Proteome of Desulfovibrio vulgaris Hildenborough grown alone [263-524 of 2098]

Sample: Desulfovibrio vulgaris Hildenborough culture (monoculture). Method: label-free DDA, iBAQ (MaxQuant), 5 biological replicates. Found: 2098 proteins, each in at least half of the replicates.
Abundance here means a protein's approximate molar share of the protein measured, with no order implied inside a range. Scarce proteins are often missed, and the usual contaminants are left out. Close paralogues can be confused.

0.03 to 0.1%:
* argB Acetylglutamate kinase [Q72C18]
* argD Acetylornithine aminotransferase [Q729K3]
* argF Ornithine carbamoyltransferase [Q72D35]
* argH Argininosuccinate lyase [Q72D36]
* argS Arginine--tRNA ligase [Q72CN5]
* atpC ATP synthase epsilon chain [Q72E05]
* bamD Outer membrane protein assembly factor BamD [Q72B03]
* carA Carbamoyl phosphate synthase small chain [Q726J4]
* cheR-2 Chemotaxis protein methyltransferase [Q72AC1]
* cheW-1 Chemotaxis protein CheW [Q72EI6]
* clpP ATP-dependent Clp protease proteolytic subunit [Q72CE8]
* cooF Iron-sulfur protein CooF [Q729Q6]
* cysK Cysteine synthase [Q72EB5]
* cysS Cysteine--tRNA ligase [Q72BQ5]
* dapF Diaminopimelate epimerase [Q72AX3]
* der GTPase Der [Q725L9]
* dksA RNA polymerase-binding transcription factor DksA [Q72A47]
* DVUA0005 Universal stress protein family [Q72WT4]
* DVUA0075 Radical SAM domain protein [Q72WL4]
* DVUA0111 Type III secretion system protein, IpaC family, putative [Q72WH8]
* DVUA0116 Tetratricopeptide repeat protein [Q72WH3]
* DVUA0132 CRISPR-associated protein, TM1801 family [Q72WF7]
* DVU_0034 DSBA-like thioredoxin domain protein [Q72G27]
* DVU_0060 Efflux transporter, RND family, MFP subunit [Q72G03]
* DVU_0072 Glucose-1-phosphate cytidylyl-transferase [Q72FZ1]
* DVU_0095 Putrescine-binding periplasmic protein [Q72FW8]
* DVU_0170 Methyl-accepting chemotaxis protein [Q72FP3]
* DVU_0240 PilZ domain-containing protein [Q72FH3]
* DVU_0242 SEC-C motif domain protein [Q72FH1]
* DVU_0251 Probable membrane transporter protein [Q72FG3]
* DVU_0253 Oxidoreductase, FAD/iron-sulfur cluster-binding domain protein [Q72FG1]
* DVU_0276 DUF302 domain-containing protein [Q72FD8]
* DVU_0283 AhpF family protein/thioredoxin reductase [Q72FD1]
* DVU_0296 Peptidase, M24 family [Q72FB8]
* DVU_0319 NAD-dependent epimerase/dehydratase family protein [Q72F95]
* DVU_0339 D-isomer specific 2-hydroxyacid dehydrogenase family protein [Q72F75]
* DVU_0343 HPCH/HPAI aldolase family protein [Q72F71]
* DVU_0395 HIT family protein [Q72F20]
* DVU_0398 HMGL-like domain protein [Q72F17]
* DVU_0410 Uncharacterized protein [Q72F08]
* DVU_0414 NADP-dependent malic enzyme-related protein [Q72F04]
* DVU_0461 Predicted 3-dehydroquinate synthase [Q72EV7]
* DVU_0462 Bifunctional chorismate mutase/prephenate dehydratase [Q72EV6]
* DVU_0493 DUF1844 domain-containing protein [Q72ES6]
* DVU_0494 Aminotransferase, class V [Q72ES5]
* DVU_0501 Uncharacterized protein [Q72ER8]
* DVU_0590 Uncharacterized protein [Q72EI8]
* DVU_0614 Uncharacterized protein [Q72EG4]
* DVU_0620 Endoribonuclease, L-PSP family [Q72EF8]
* DVU_0665 Nitrogen fixation protein NifU [Q72EB3]
* DVU_0675 Amino acid ABC transporter, periplasmic amino acid-binding protein [Q72EA3]
* DVU_0683 Protein HflC [Q72E95]
* DVU_0684 Protein HflK [Q72E94]
* DVU_0734 Uroporphyrinogen-III C-methyltransferase [Q72E45]
* DVU_0766 Transporter, putative [Q72E13]
* DVU_0841 Aminotransferase [Q72DT8]
* DVU_0857 Radical SAM domain protein [Q72DS2]
* DVU_0941 Peptidase, M16 family [Q72DI8]
* DVU_0980 DAK2 domain protein [Q72DE9]
* DVU_1005 Uncharacterized protein [Q72DC4]
* DVU_1012 Hemolysin-type calcium-binding repeat protein [Q72DB7]
* DVU_1020 HD domain/sensory box protein [Q72DA9]
* DVU_1021 SUF system FeS cluster assembly SufBD core domain-containing protein [Q72DA8]
* DVU_1039 Lipoprotein, putative [Q72D90]
* DVU_1064 Aconitate hydratase A [Q72D65]
* DVU_1065 Peptidyl-prolyl cis-trans isomerse domain protein [Q72D64]
* DVU_1078 R3H domain protein [Q72D52]
* DVU_1109 ATPase domain protein [Q72D22]
* DVU_1289 Reductase, iron-sulfur binding subunit, putative [Q72CJ4]
* DVU_1290 Nitrate reductase, gamma subunit, putative [Q72CJ3]
* DVU_1368 Rhodanese-like domain protein [Q72CB5]
* DVU_1434 Uncharacterized protein [Q72C50]
* DVU_1441 Flagellin [Q72C43]
* DVU_1568 Ferritin [Q72BR6]
* DVU_1580 Ribose 5-phosphate isomerase, putative [Q72BQ4]
* DVU_1657 TRASH domain-containing protein [Q72BH9]
* DVU_1688 1-acyl-sn-glycerol-3-phosphate acyltransferase, putative [Q72BE8]
* DVU_1784 Oxidoreductase, short-chain dehydrogenase/reductase family [Q72B54]
* DVU_1826 Uncharacterized protein [Q72B13]
* DVU_1834 Pyruvate carboxylase [Q72B06]
* DVU_1843 Tetratricopeptide repeat protein [Q72AZ7]
* DVU_1847 Iron-sulfur cluster carrier protein [Q72AZ3]
* DVU_1850 CBS domain protein [Q72AZ0]
* DVU_1851 Peptidase, M23/M37 family [Q72AY9]
* DVU_1857 Methyl-accepting chemotaxis protein [Q72AY3]
* DVU_1901 Peptidyl-prolyl cis-trans isomerase domain protein [Q72AT9]
* DVU_1911 CBS domain protein [Q72AT0]
* DVU_1914 (R)-citramalate synthase [Q72AS7]
* DVU_1931 Iron-sulfur cluster-binding protein [Q72AR1]
* DVU_1950 Indolepyruvate ferredoxin oxidoreductase, beta subunit, putative [Q72AP2]
* DVU_1951 Indolepyruvate oxidoreductase subunit IorA [Q72AP1]
* DVU_1952 Ancillary SecYEG translocon subunit/Cell division coordinator CpoB TPR domain-containing protein [Q72AP0]
* DVU_1980 Uncharacterized protein [Q72AL2]
* DVU_1981 Nucleotide-binding protein DVU_1981 [Q72AL1]
* DVU_1986 DrsE domain-containing protein [Q72AK6]
* DVU_2014 Metallo-beta-lactamase family protein [Q72AI0]
* DVU_2059 Glycosyl transferase, group 2 family protein [Q72AD8]
* DVU_2064 Oxidoreductase, 2-nitropropane dioxygenase family [Q72AD3]
* DVU_2077 PBS lyase HEAT domain protein repeat-containing protein [Q72AC0]
* DVU_2082 Flagellin [Q72AB5]
* DVU_2223 Uncharacterized protein [Q729X4]
* DVU_2224 Biotin attachment protein [Q729X3]
* DVU_2226 Acetyl-CoA carboxylase, biotin carboxylase, putative [Q729X1]
* DVU_2251 DNA-binding protein [Q729U7]
* DVU_2259 Probable transcriptional regulatory protein DVU_2259 [P62035]
* DVU_2290 Hydrogenase, CooU subunit, putative [Q729Q9]
* DVU_2291 Carbon monoxide-induced hydrogenase CooH, putative [Q729Q8]
* DVU_2326 Conserved domain protein [Q729M4]
* DVU_2336 Carboxyl-terminal protease [Q729L4]
* DVU_2349 Glycogen phosphorylase [Q729K1]
* DVU_2399 Hydrogenase, putative [Q729F2]
* DVU_2400 Hydrogenase, putative [Q729F1]
* DVU_2401 Hydrogenase, iron-sulfur cluster-binding subunit, putative [Q729F0]
* DVU_2420 Superoxide dismutase [Q729D1]
* DVU_2481 Formate dehydrogenase, beta subunit, putative [Q728X1]
* DVU_2496 Lipoprotein, putative [Q728V6]
* DVU_2516 CBS domain protein [Q728T6]
* DVU_2575 Peptidase, M20/M25/M40 family [Q728M8]
* DVU_2582 Transcriptional regulator, TetR family [Q728M1]
* DVU_2614 Tetratricopeptide repeat protein [Q728I9]
* DVU_2738 Histidine kinase [Q727W6]
* DVU_2769 Nickel transport complex, NikM subunit, transmembrane [Q727T5]
* DVU_2771 Tim44 domain-containing protein [Q727T3]
* DVU_2792 Electron transport complex protein RnfC, putative [Q727R3]
* DVU_2804 Metallo-beta-lactamase family protein [Q727Q1]
* DVU_2833 Uncharacterized protein [Q727M2]
* DVU_2837 HSDR_N_2 domain-containing protein [Q727L8]
* DVU_2903 HD domain protein [Q727F2]
* DVU_2938 HcyBio domain-containing protein [Q727B7]
* DVU_2984 ARMT1-like_dom domain-containing protein [Q726X2]
* DVU_3028 Glycolate oxidase iron-sulfur subunit [Q726S8]
* DVU_3032 LUD_dom domain-containing protein [Q726S4]
* DVU_3055 Ribonuclease, Rne/Rng family [Q726Q1]
* DVU_3066 DNA-binding protein [Q726P0]
* DVU_3117 Uncharacterized protein [Q726J0]
* DVU_3125 Lipoprotein, putative [Q726I2]
* DVU_3136 Nitroreductase family protein [Q726H2]
* DVU_3161 ABC transporter, ATP-binding protein [Q725I8]
* DVU_3173 Uncharacterized protein [Q725K0]
* DVU_3190 FG-GAP repeat protein [Q725K4]
* DVU_3206 Phosphoribosylaminoimidazolecarboxamide formyltransferase, putative [Q726E7]
* DVU_3253 Phenylacetate-coenzyme A ligase, putative [Q726B2]
* DVU_3272 TPR domain protein [Q726A1]
* DVU_3348 Pyruvate ferredoxin/flavodoxin oxidoreductase, beta subunit, putative [Q725S6]
* DVU_3352 Lipoprotein, putative [Q725S2]
* DVU_3355 SPFH domain/Band 7 family protein [Q725R9]
* DVU_3356 NAD-dependent epimerase/dehydratase family protein [Q725R8]
* DVU_3379 Vitamin B12-dependent ribonucleotide reductase [Q725P5]
* ettA Energy-dependent translational throttle protein EttA [Q728L7]
* fabD Malonyl CoA-acyl carrier protein transacylase [Q72CN4]
* fba Fructose-1,6-bisphosphate aldolase, class II [Q72A54]
* fbp Fructose-1,6-bisphosphatase class 1 [Q72AZ9]
* fdnG-2 Formate dehydrogenase, alpha subunit, selenocysteine-containing [Q728X0]
* flgE Flagellar hook protein FlgE [Q72C41]
* flgM Anti-sigma-28 factor [Q72EP6]
* ftsA Cell division protein FtsA [Q728V2]
* ftsH ATP-dependent zinc metalloprotease FtsH [Q72CK5]
* gcvH Glycine cleavage system H protein [Q72C58]
* glnA Glutamine synthetase, type I [Q725N2]
* glyS Glycine--tRNA ligase beta subunit [Q72AU3]
* gmd GDP-mannose 4,6-dehydratase [Q72EX0]
* grpE Protein GrpE [Q72DW7]
* guaA GMP synthase [glutamine-hydrolyzing] [Q72D86]
* hdrA Heterodisulfide reductase, A subunit [Q729E9]
* hisG ATP phosphoribosyltransferase [P62364]
* hydA Periplasmic [Fe] hydrogenase large subunit [P07598]
* hypB Hydrogenase accessory protein HypB [Q729M1]
* ileS Isoleucine--tRNA ligase [Q72AR5]
* ilvE Branched-chain-amino-acid aminotransferase [Q725L6]
* infC Translation initiation factor IF-3 [Q728R6]
* katA Catalase [Q72WJ8]
* lon Lon protease [Q72CE6]
* lpxA Acyl-[acyl-carrier-protein]--UDP-N-acetylglucosamine O-acyltransferase [Q729I3]
* lys1 Saccharopine dehydrogenase [Q72F00]
* moeA Molybdopterin molybdenumtransferase [Q726W6]
* mreB-1 Cell shape-determining protein MreB [Q72DZ0]
* nusB Transcription antitermination protein NusB [Q72CT6]
* nusG Transcription termination/antitermination protein NusG [Q727D2]
* pepA Probable cytosol aminopeptidase [Q72F03]
* pgi Glucose-6-phosphate isomerase [Q725H4]
* pgk Phosphoglycerate kinase [P62412]
* pheS Phenylalanine--tRNA ligase alpha subunit [Q728R9]
* ppiB-1 Peptidyl-prolyl cis-trans isomerase [Q72FD0]
* pspA Phage shock protein A [Q726W8]
* purC Phosphoribosylaminoimidazole-succinocarboxamide synthase [Q72DY4]
* purL Phosphoribosylformylglycinamidine synthase subunit PurL [Q726B8]
* pyk Pyruvate kinase [Q728T8]
* pyrE Orotate phosphoribosyltransferase [Q727B2]
* pyrG CTP synthase [Q72BL2]
* pyrH Uridylate kinase [Q72DQ8]
* qrcA Menaquinone reductase, multiheme cytochrome c subunit [P0DOV3]
* queF NADPH-dependent 7-cyano-7-deazaguanine reductase [Q72DG6]
* rdl Rubredoxin [Q726L3]
* rex Redox-sensing transcriptional repressor Rex [Q72DL3]
* ribAB Riboflavin biosynthesis protein RibBA [Q72CT4]
* rnfG Ion-translocating oxidoreductase complex subunit G [Q727R1]
* rny Ribonuclease Y [Q728D2]
* rpmG Large ribosomal subunit protein bL33 [Q727D4]
* rpoZ DNA-directed RNA polymerase subunit omega [Q725M7]
* rsfS Ribosomal silencing factor RsfS [Q72BL7]
* secD Protein translocase subunit SecD [Q72B20]
* secE Protein translocase subunit SecE [Q727D3]
* secG Protein-export membrane protein SecG [Q72BG0]
* sodB Superoxide dismutase [Q729E1]
* thiG Thiazole synthase [Q72AA3]
* thrS Threonine--tRNA ligase [Q728R5]
* tkt Transketolase [Q728S3]
* tpiA Triosephosphate isomerase [Q72BF9]
* trpB-2 Tryptophan synthase beta chain [Q72EU8]
* trpS Tryptophan--tRNA ligase [Q72FS1]
* typA 50S ribosomal subunit assembly factor BipA [Q729W6]
* tyrS Tyrosine--tRNA ligase [Q72DH6]
* ugd UDP-glucose 6-dehydrogenase [Q72AT3]
* yidC Membrane protein insertase YidC [Q72D53]

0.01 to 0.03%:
* aspS Aspartate--tRNA(Asp/Asn) ligase [Q725Q7]
* bamA Outer membrane protein assembly factor BamA [Q729H8]
* cheV-1 Chemotaxis protein CheV [Q72G07]
* cysE Serine O-acetyltransferase [Q72EB6]
* dapB 4-hydroxy-tetrahydrodipicolinate reductase [Q72BM6]
* DVUA0006 Magnesium transporter MgtE, putative [Q72WT3]
* DVUA0146 Tir chaperone family protein [Q72WE3]
* DVU_0353 Alcohol dehydrogenase, iron-containing [Q72F61]
* DVU_0609 Lipoprotein, putative [Q72EG9]
* DVU_0741 Lipoprotein [Q72E38]
* DVU_0784 Polymer-forming cytoskeletal protein [Q72DZ5]
* DVU_1195 Lipoprotein, putative [Q72CT8]
* DVU_1581 Uncharacterized protein [Q72BQ3]
* DVU_1604 Uncharacterized protein [Q72BN1]
* DVU_1621 Uncharacterized protein [Q72BL4]
* DVU_1948 Uncharacterized protein [Q72AP4]
* DVU_1985 Conserved domain protein [Q72AK7]
* DVU_2310 Metallo-beta-lactamase family protein [Q729P0]
* DVU_2416 EVE domain-containing protein [Q729D5]
* DVU_2430 RNA-binding protein [Q729C1]
* DVU_2553 NifU family protein [Q728Q0]
* DVU_2590 Sensory box protein [Q728L3]
* DVU_3047 Aminotransferase, class IV [Q726Q9]
* DVU_3065 AMP-binding enzyme family protein [Q726P1]
* DVU_3294 Aldehyde dehydrogenase (NADP) family protein [Q725Y0]
* fliN Flagellar motor switch protein FliN [Q72G17]
* glnN Glutamine synthetase, type III [Q72CM5]
* glnS Glutamine--tRNA ligase [Q727A5]
* hdrB Heterodisulfide reductase, B subunit [Q729E8]
* hisS Histidine--tRNA ligase [P62379]
* hpt Hypoxanthine phosphoribosyltransferase [Q72BP6]
* hydB Periplasmic [Fe] hydrogenase small subunit [P07603]
* hypC Hydrogenase assembly chaperone hypC/hupF [Q72AR8]
* infA1 Translation initiation factor IF-1 1 [P61686]
* ispG 4-hydroxy-3-methylbut-2-en-1-yl diphosphate synthase (flavodoxin) [Q72CD9]
* lepB Signal peptidase I [Q72E75]
* leuS Leucine--tRNA ligase [Q72CT7]
* ltaE Threonine aldolase, low-specificity [Q72AW2]
* lysA-1 Diaminopimelate decarboxylase [Q72BI9]
* paaK-2 Phenylacetate-coenzyme A ligase [Q72BM0]
* pheT Phenylalanine--tRNA ligase beta subunit [Q728S0]
* pstS Phosphate-binding protein [Q728X5]
* purB Adenylosuccinate lyase [Q727B3]
* purQ Phosphoribosylformylglycinamidine synthase I [Q72BL3]
* recA Protein RecA [P62214]
* secA Protein translocase subunit SecA [Q72DV4]
* tolB Tol-Pal system protein TolB [Q726K4]
* wcaG GDP-L-fucose synthase [Q72FX3]